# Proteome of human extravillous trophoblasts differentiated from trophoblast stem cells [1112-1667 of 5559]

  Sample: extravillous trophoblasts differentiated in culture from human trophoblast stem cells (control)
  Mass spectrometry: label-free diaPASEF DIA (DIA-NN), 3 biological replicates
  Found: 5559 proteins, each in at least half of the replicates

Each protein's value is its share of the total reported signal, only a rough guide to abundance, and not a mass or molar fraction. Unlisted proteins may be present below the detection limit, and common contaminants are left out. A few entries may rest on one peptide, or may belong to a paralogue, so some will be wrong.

1112. SEC24C; 0.017%
1113. RALB; 0.017%
1114. PXDN; 0.017%
1115. SLC25A6; 0.017%
1116. ERLIN2; 0.017%
1117. CDK2; 0.017%
1118. SPTBN1; 0.017%
1119. TWF1; 0.017%
1120. NDUFS2; 0.017%
1121. DDX21; 0.016%
1122. RAB5B; 0.016%
1123. LGMN; 0.016%
1124. SNRPA; 0.016%
1125. THUMPD1; 0.016%
1126. THOP1; 0.016%
1127. OSTF1; 0.016%
1128. NDUFS1; 0.016%
1129. UBE2E1/UBE2E3/UBE2E2; 0.016%
1130. MAGEA1/MAGEA4/MAGEA8/…; 0.016%
1131. BANF1; 0.016%
1132. PGM1; 0.016%
1133. RBX1; 0.016%
1134. RRM2B; 0.016%
1135. WDR77; 0.016%
1136. CDIPT; 0.016%
1137. RBM39; 0.016%
1138. CSDE1; 0.016%
1139. EEF1E1; 0.016%
1140. DECR1; 0.016%
1141. ASS1; 0.016%
1142. TM9SF4; 0.016%
1143. PGP; 0.016%
1144. GFUS; 0.016%
1145. SUMO1; 0.016%
1146. SRP68; 0.016%
1147. HNRNPCL1/HNRNPC/HNRNPCL2/…; 0.016%
1148. TARDBP; 0.016%
1149. CARM1; 0.016%
1150. MGST3; 0.016%
1151. PTGR1; 0.016%
1152. PAFAH1B3; 0.016%
1153. PPIL1; 0.016%
1154. MGLL; 0.016%
1155. GSPT1; 0.016%
1156. ATP6V1B2; 0.016%
1157. NAA10/NAA11; 0.016%
1158. PLS1; 0.016%
1159. APOE; 0.016%
1160. TRAM1; 0.016%
1161. UBL5; 0.016%
1162. LUC7L/LUC7L2; 0.016%
1163. INS/INS-IGF2; 0.016%
1164. CHORDC1; 0.016%
1165. EMC1; 0.016%
1166. FLVCR2; 0.016%
1167. ATP5IF1; 0.016%
1168. DPM1; 0.016%
1169. GMFB; 0.016%
1170. TUSC3; 0.016%
1171. NDUFB3; 0.016%
1172. SF3A2; 0.016%
1173. MAPK3/MAPK1; 0.016%
1174. CSNK1A1; 0.015%
1175. CLU; 0.015%
1176. NSFL1C; 0.015%
1177. CRK; 0.015%
1178. PSAT1; 0.015%
1179. SGTA; 0.015%
1180. TREML2; 0.015%
1181. GRHPR; 0.015%
1182. SDHA; 0.015%
1183. GMPPB; 0.015%
1184. CLDN3; 0.015%
1185. ELOVL5; 0.015%
1186. DIAPH1; 0.015%
1187. MAT2A; 0.015%
1188. DNAJB1; 0.015%
1189. GHITM; 0.015%
1190. MATR3; 0.015%
1191. RSU1; 0.015%
1192. EIF3M; 0.015%
1193. ANPEP; 0.015%
1194. HACD3; 0.015%
1195. NUCB1; 0.015%
1196. MAP4; 0.015%
1197. FUBP3; 0.015%
1198. RASA1; 0.015%
1199. TNPO2/TNPO1; 0.015%
1200. NUDT5; 0.015%
1201. AP3B1; 0.015%
1202. IGF2BP3/IGF2BP1/IGF2BP2; 0.015%
1203. PYCR1; 0.015%
1204. GALE; 0.015%
1205. PHLDA2; 0.015%
1206. QDPR; 0.015%
1207. EML2; 0.015%
1208. CTBP2/CTBP1; 0.015%
1209. PFAS; 0.015%
1210. PDAP1; 0.015%
1211. UBA2; 0.015%
1212. CHMP2A; 0.015%
1213. SLC27A6; 0.015%
1214. ARL6IP1; 0.015%
1215. RCC2; 0.015%
1216. VMP1; 0.015%
1217. VTA1; 0.015%
1218. RAB31/RAB22A; 0.015%
1219. RAB14; 0.015%
1220. ENDOU; 0.015%
1221. PUF60; 0.015%
1222. DDX19A/DDX19B; 0.015%
1223. EHD4; 0.015%
1224. SYVN1; 0.015%
1225. CHMP1A; 0.015%
1226. ACOT9; 0.015%
1227. EML4; 0.015%
1228. SELENOT; 0.015%
1229. NMT1; 0.015%
1230. MAN1A2; 0.015%
1231. GORASP2; 0.015%
1232. TMOD3; 0.015%
1233. PRMT5; 0.015%
1234. AFG3L2; 0.015%
1235. CUL2; 0.015%
1236. TRAPPC3; 0.015%
1237. AIFM1; 0.015%
1238. MCM2; 0.015%
1239. SDHB; 0.015%
1240. ADAM10; 0.015%
1241. NT5C2; 0.015%
1242. SERPINB1; 0.015%
1243. LYN; 0.015%
1244. NAMPT; 0.015%
1245. ACOT7; 0.015%
1246. GLS; 0.014%
1247. CLIP1; 0.014%
1248. DDX46; 0.014%
1249. SF3A1; 0.014%
1250. YES1; 0.014%
1251. RPL39/RPL39P5; 0.014%
1252. AP1G1; 0.014%
1253. SLC35B2; 0.014%
1254. FAM136A; 0.014%
1255. CPNE3; 0.014%
1256. MAN2A2/MAN2A1; 0.014%
1257. MRPL12; 0.014%
1258. SORT1; 0.014%
1259. RPS27A; 0.014%
1260. KHDRBS3/KHDRBS1/KHDRBS2; 0.014%
1261. EPS8L1; 0.014%
1262. DAZAP1; 0.014%
1263. PPCS; 0.014%
1264. WDR18; 0.014%
1265. LONP1; 0.014%
1266. COL4A2; 0.014%
1267. NDUFA10; 0.014%
1268. MYO6; 0.014%
1269. PFDN1; 0.014%
1270. YARS2; 0.014%
1271. STX7; 0.014%
1272. CYP19A1; 0.014%
1273. ARF5; 0.014%
1274. CYRIA; 0.014%
1275. SLC25A10; 0.014%
1276. DCTN3; 0.014%
1277. NANS; 0.014%
1278. NDUFV1; 0.014%
1279. ACOT13; 0.014%
1280. PEA15; 0.014%
1281. SLC11A2; 0.014%
1282. PSMD5; 0.014%
1283. U2AF2; 0.014%
1284. MAGOH/MAGOHB; 0.014%
1285. RAB8A; 0.014%
1286. GPS1; 0.014%
1287. SSR3; 0.014%
1288. DDX39B; 0.014%
1289. UGDH; 0.014%
1290. NEDD8; 0.014%
1291. MESD; 0.014%
1292. LMAN1; 0.014%
1293. PDCD4; 0.014%
1294. PAPOLA/PAPOLG/PAPOLB; 0.014%
1295. COX7A2L; 0.014%
1296. LAMA5; 0.014%
1297. CPSF6; 0.014%
1298. LSM8; 0.014%
1299. PLAA; 0.014%
1300. PLOD3; 0.014%
1301. C1QTNF6; 0.014%
1302. HLA-C; 0.014%
1303. ADSL; 0.014%
1304. ERH; 0.014%
1305. DIABLO; 0.014%
1306. HADH; 0.014%
1307. IMMT; 0.014%
1308. ACAD9; 0.014%
1309. CTSH; 0.014%
1310. NCKAP1; 0.014%
1311. GRSF1; 0.014%
1312. PREB; 0.014%
1313. ISOC1; 0.014%
1314. PSME3; 0.014%
1315. DIP2B; 0.014%
1316. SAE1; 0.014%
1317. ADI1; 0.014%
1318. SCAMP2; 0.014%
1319. AP1S1; 0.014%
1320. SCCPDH; 0.014%
1321. TMEM70; 0.014%
1322. PPP3CB/PPP3CA; 0.014%
1323. SNRNP200; 0.014%
1324. ZFPL1; 0.014%
1325. CSRP1; 0.013%
1326. PAFAH1B2; 0.013%
1327. TENM4/TENM3; 0.013%
1328. NSDHL; 0.013%
1329. MT-ATP8; 0.013%
1330. ATXN2L; 0.013%
1331. FSTL1; 0.013%
1332. TACSTD2; 0.013%
1333. CTSZ; 0.013%
1334. XPNPEP1; 0.013%
1335. EIF4A2; 0.013%
1336. RNPS1; 0.013%
1337. TBCB; 0.013%
1338. FERMT2; 0.013%
1339. DTYMK; 0.013%
1340. AP1M1/AP1M2; 0.013%
1341. ADAR; 0.013%
1342. ERLIN1/ERLIN2; 0.013%
1343. SRPRB; 0.013%
1344. CSF2RA; 0.013%
1345. SEC62; 0.013%
1346. MCM3; 0.013%
1347. ESYT2; 0.013%
1348. NDUFA13; 0.013%
1349. MCCC2; 0.013%
1350. TXNL1; 0.013%
1351. RAB21; 0.013%
1352. ASNS; 0.013%
1353. TPR; 0.013%
1354. NDUFB9; 0.013%
1355. TCERG1; 0.013%
1356. PCNP; 0.013%
1357. HDAC3/HDAC1/HDAC2; 0.013%
1358. ENG; 0.013%
1359. VPS25; 0.013%
1360. QKI; 0.013%
1361. LGALS13; 0.013%
1362. TTC13; 0.013%
1363. SNAP91/PICALM; 0.013%
1364. SRRT; 0.013%
1365. GYS1; 0.013%
1366. PTPA; 0.013%
1367. HSPG2; 0.013%
1368. VBP1; 0.013%
1369. SRP54; 0.013%
1370. TIMM13; 0.013%
1371. SUCLA2; 0.013%
1372. SDF2L1; 0.013%
1373. DNAJB11; 0.013%
1374. TMT1A; 0.013%
1375. SOD2; 0.013%
1376. HK2; 0.013%
1377. DERL1; 0.013%
1378. SNRPD1; 0.013%
1379. H2AC21; 0.013%
1380. PTPRF; 0.013%
1381. GET4; 0.013%
1382. DBNL; 0.013%
1383. CAPN6; 0.013%
1384. UPF1; 0.013%
1385. NDUFB1; 0.013%
1386. NAE1; 0.013%
1387. ITGA1; 0.013%
1388. MRPS26; 0.013%
1389. NDUFA8; 0.013%
1390. SUCLG1; 0.013%
1391. SH3GL1/SH3GL2; 0.013%
1392. CROT; 0.013%
1393. VAPB/VAPA; 0.013%
1394. TUBB2B; 0.013%
1395. GOLPH3; 0.013%
1396. MPDU1; 0.013%
1397. EPB41L3; 0.013%
1398. UFD1; 0.013%
1399. PAK1; 0.013%
1400. TOR1AIP2; 0.013%
1401. EIF1AX/EIF1AY; 0.013%
1402. CIAPIN1; 0.013%
1403. DENR; 0.013%
1404. UFL1; 0.013%
1405. DHRS7; 0.013%
1406. COLEC12; 0.013%
1407. MAP2K1; 0.013%
1408. MCM7; 0.013%
1409. ERC1; 0.013%
1410. RBM3; 0.013%
1411. PMPCB; 0.013%
1412. CDK1/CDK2/CDK3; 0.013%
1413. GSTK1; 0.012%
1414. LSM6; 0.012%
1415. CTSA; 0.012%
1416. COPS4; 0.012%
1417. CAMK2B/CAMK2G/CAMK2D; 0.012%
1418. MAGEA4; 0.012%
1419. TMEM14C; 0.012%
1420. NRDC; 0.012%
1421. GET3; 0.012%
1422. PALLD; 0.012%
1423. KIF5C/KIF5B/KIF5A; 0.012%
1424. NCK2; 0.012%
1425. APOO; 0.012%
1426. MPP1; 0.012%
1427. SNRNP70; 0.012%
1428. MTHFD1L; 0.012%
1429. CPSF7; 0.012%
1430. ACADSB; 0.012%
1431. CSNK2A2; 0.012%
1432. CAND2/CAND1; 0.012%
1433. SUGT1; 0.012%
1434. GMPS; 0.012%
1435. TP53I3; 0.012%
1436. MCM5; 0.012%
1437. FAM162A; 0.012%
1438. SLC7A1; 0.012%
1439. ERGIC3; 0.012%
1440. LCK/FYN/YES1/…; 0.012%
1441. NDUFB11; 0.012%
1442. UNC45A; 0.012%
1443. PEF1; 0.012%
1444. ENDOD1; 0.012%
1445. ITGAV; 0.012%
1446. MCTS1/MCTS2; 0.012%
1447. S100A10; 0.012%
1448. GNAI3; 0.012%
1449. ARRB1; 0.012%
1450. SRSF5; 0.012%
1451. RECQL; 0.012%
1452. IFITM1/IFITM3/IFITM2; 0.012%
1453. KCTD12; 0.012%
1454. LGALS1; 0.012%
1455. PRKAR2A; 0.012%
1456. AHCYL1/AHCYL2; 0.012%
1457. CCAR1; 0.012%
1458. TSG101; 0.012%
1459. DNAJA1; 0.012%
1460. AUH; 0.012%
1461. NDUFS5; 0.012%
1462. CSNK2B; 0.012%
1463. SRP14; 0.012%
1464. PTRHD1; 0.012%
1465. IGF2R; 0.012%
1466. PRKAR1A/PRKAR1B; 0.012%
1467. ZNF207; 0.012%
1468. GMPPA; 0.012%
1469. HNRNPUL2; 0.012%
1470. RTN2; 0.012%
1471. MCM6; 0.012%
1472. ALDH16A1; 0.012%
1473. MX1; 0.012%
1474. LAP3; 0.012%
1475. SRPRA; 0.012%
1476. RAP2B; 0.012%
1477. SEC23A/SEC23B; 0.012%
1478. GNE; 0.012%
1479. CYFIP1/CYFIP2; 0.012%
1480. ATP5MF; 0.012%
1481. ANO6; 0.012%
1482. GSK3B; 0.012%
1483. RANBP2/RGPD5/RGPD3/…; 0.012%
1484. C1GALT1; 0.012%
1485. LRRFIP1; 0.012%
1486. DERL3/DERL2; 0.012%
1487. GMFG/GMFB; 0.012%
1488. ABCF2; 0.012%
1489. CMBL; 0.012%
1490. SERPINB6; 0.012%
1491. PSEN1/PSEN2; 0.012%
1492. PAIP1; 0.012%
1493. CPPED1; 0.012%
1494. RDH13; 0.012%
1495. IER3IP1; 0.012%
1496. UCHL1; 0.012%
1497. GLG1; 0.012%
1498. DHCR24; 0.012%
1499. RPA2; 0.012%
1500. EPHX1; 0.012%
1501. STK10; 0.012%
1502. ALDH1A2/ALDH2; 0.012%
1503. NUCB2; 0.012%
1504. RPL38; 0.011%
1505. TMEM41B; 0.011%
1506. ATP6V1H; 0.011%
1507. SPCS1; 0.011%
1508. SNRPE; 0.011%
1509. ABI1; 0.011%
1510. PTPN11; 0.011%
1511. SLC7A2; 0.011%
1512. PPP1CA; 0.011%
1513. SF3A3; 0.011%
1514. CLDN4/CLDN3/CLDN9/…; 0.011%
1515. DOCK9; 0.011%
1516. YKT6; 0.011%
1517. ESRP1; 0.011%
1518. MGAT1; 0.011%
1519. SEC63; 0.011%
1520. MVD; 0.011%
1521. P4HA1; 0.011%
1522. FHL2; 0.011%
1523. CRIP2; 0.011%
1524. GAN; 0.011%
1525. HPCAL1; 0.011%
1526. FAM98B; 0.011%
1527. KTN1; 0.011%
1528. ATP6V1D; 0.011%
1529. ACBD3; 0.011%
1530. COA3; 0.011%
1531. NOP56; 0.011%
1532. CD2AP; 0.011%
1533. SLC38A3; 0.011%
1534. CSNK2A1/CSNK2A3; 0.011%
1535. TSTD1; 0.011%, seen in 2 of 3
1536. PTDSS2; 0.011%
1537. NNMT; 0.011%
1538. CLTB; 0.011%
1539. VPS28; 0.011%
1540. MT-ND4; 0.011%
1541. AAK1; 0.011%
1542. LHB/CGB3/CGB7/…; 0.011%
1543. HDAC2; 0.011%
1544. RBM4B/RBM4; 0.011%
1545. CASP3; 0.011%
1546. CTSL; 0.011%
1547. NECTIN2; 0.011%
1548. SPAG9/MAPK8IP3; 0.011%
1549. MRPL38; 0.011%
1550. MARS1; 0.011%
1551. SNAP23; 0.011%
1552. TMPO; 0.011%
1553. TAPBP; 0.011%
1554. CHP1; 0.011%
1555. PYGB; 0.011%
1556. NDUFB8; 0.011%
1557. LBR; 0.011%
1558. GMPR2; 0.011%
1559. TMEM258; 0.011%
1560. ITGA3; 0.011%
1561. HP1BP3; 0.011%
1562. SCFD1; 0.011%
1563. RAB10; 0.011%
1564. BTF3L4; 0.011%
1565. PFN2; 0.011%
1566. SRP72; 0.011%
1567. CHCHD3; 0.011%
1568. JTB; 0.011%
1569. PDXK; 0.011%
1570. HTATIP2; 0.011%
1571. SDHD; 0.011%
1572. HUWE1; 0.011%
1573. CCDC124; 0.011%
1574. DEK; 0.011%
1575. TRIM25; 0.011%
1576. GOPC; 0.011%
1577. PSMD9; 0.011%
1578. EFHD1/EFHD2; 0.011%
1579. CYB5A; 0.011%
1580. ARHGAP18; 0.011%
1581. BIN2; 0.011%
1582. NDUFA9; 0.011%
1583. NIT2; 0.011%
1584. SNX12; 0.011%
1585. MPZL1; 0.011%
1586. DYNC1LI1; 0.011%
1587. MAT2B; 0.011%
1588. TMX2; 0.011%
1589. PEPD; 0.011%
1590. PELP1; 0.011%
1591. MET/SRC/FRK/…; 0.011%, seen in 2 of 3
1592. ATP6AP1; 0.011%
1593. BCLAF1; 0.011%
1594. PNPT1; 0.011%
1595. OPA3; 0.011%
1596. ASAH1; 0.011%
1597. MTREX; 0.011%
1598. ERVW-1; 0.011%
1599. NUP210; 0.011%
1600. ALYREF; 0.011%
1601. ERGIC2; 0.011%
1602. BLVRB; 0.011%
1603. SERF2; 0.011%
1604. TOMM70; 0.011%
1605. DCTN1; 0.011%
1606. TIMM29; 0.011%
1607. CLPTM1; 0.011%
1608. TEAD1/TEAD4/TEAD2/…; 0.011%
1609. NDUFV2; 0.011%
1610. SUMF2; 0.011%
1611. LRRC47; 0.011%
1612. ESYT1; 0.011%
1613. CFL2; 0.011%
1614. MRI1; 0.011%
1615. RBM25; 0.011%
1616. AK1; 0.011%
1617. UMPS; 0.011%
1618. UBE2Z; 0.011%
1619. DBT; 0.011%
1620. RPS27L; 0.011%
1621. PPP1R12A; 0.01%
1622. HMOX2; 0.01%
1623. PCTP; 0.01%
1624. SAP18; 0.01%
1625. EIF2A; 0.01%
1626. NIT1; 0.01%
1627. SPNS1; 0.01%
1628. UBE2V2; 0.01%
1629. NUP205; 0.01%
1630. TTC1; 0.01%
1631. CNP; 0.01%
1632. SUCLG2; 0.01%
1633. LIN7C; 0.01%
1634. MACROH2A1; 0.01%
1635. LRP1; 0.01%
1636. DPM3; 0.01%
1637. TMEM214; 0.01%
1638. USP9X; 0.01%
1639. EDC4; 0.01%
1640. SUSD2; 0.01%
1641. DDX6; 0.01%
1642. LPCAT3; 0.01%
1643. TOMM40; 0.01%
1644. NAA50; 0.01%
1645. ACSS2; 0.01%
1646. SEC24D; 0.01%
1647. APP/APLP2; 0.01%
1648. PARP1; 0.01%
1649. DIS3; 0.01%
1650. PREP; 0.01%
1651. LETM1; 0.01%
1652. AP3D1; 0.01%
1653. CPVL; 0.01%
1654. NDUFC2; 0.01%
1655. NAPG; 0.01%
1656. PTPN1; 0.01%
1657. NUP37; 0.01%
1658. XPOT; 0.01%
1659. SRRM2; 0.01%
1660. SLC35A4; 0.01%
1661. EEA1; 0.01%
1662. VKORC1L1; 0.01%
1663. NDUFA2; 0.01%
1664. CCN1; 0.01%
1665. COX6B1; 0.01%
1666. AGK; 0.01%
1667. GAR1; 0.01%